== Bacillus subtilis ytoQ (Uncharacterized protein YtoQ) [O34305] ==

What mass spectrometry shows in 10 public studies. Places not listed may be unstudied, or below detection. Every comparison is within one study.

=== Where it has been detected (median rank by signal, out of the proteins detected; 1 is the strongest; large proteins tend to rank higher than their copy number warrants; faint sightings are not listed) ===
spores and germinating cells	rank 330 of 1500 (1 study)
pellicle biofilm	rank 700 of 2500 (1 study)
spores	rank 620 of 1300 (1 study)
cultured cells	rank 860 of 1700 (7 studies, 520 to 900)

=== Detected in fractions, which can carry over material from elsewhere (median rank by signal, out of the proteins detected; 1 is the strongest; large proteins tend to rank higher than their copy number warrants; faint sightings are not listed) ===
cultured cells, soluble fraction	rank 400 of 1700 (1 study)

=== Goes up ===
30 min at 54 °C vs before heat shock, wild type — Bacillus subtilis cultures grown in LB medium at 37 °C — 2.3x (n=3)
60 min at 54 °C vs before heat shock, wild type — Bacillus subtilis cultures grown in LB medium at 37 °C — 2.1x (n=3)